Title: ITGA5 (Integrin subunit alpha 5), Canis lupus [A0A8I3S2B2]

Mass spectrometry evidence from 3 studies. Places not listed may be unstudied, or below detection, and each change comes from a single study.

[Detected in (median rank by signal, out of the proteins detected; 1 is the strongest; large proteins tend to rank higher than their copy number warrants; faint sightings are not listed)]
  endothelial colony-forming cells [#220 of 7200 (1 study)]
  mammary tumor [#980 of 2000 (1 study)]

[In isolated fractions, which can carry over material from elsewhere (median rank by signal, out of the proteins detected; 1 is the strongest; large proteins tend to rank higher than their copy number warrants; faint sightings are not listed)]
  dog uterine stromal cells, extracellular vesicles [#180 of 2200 (1 study)]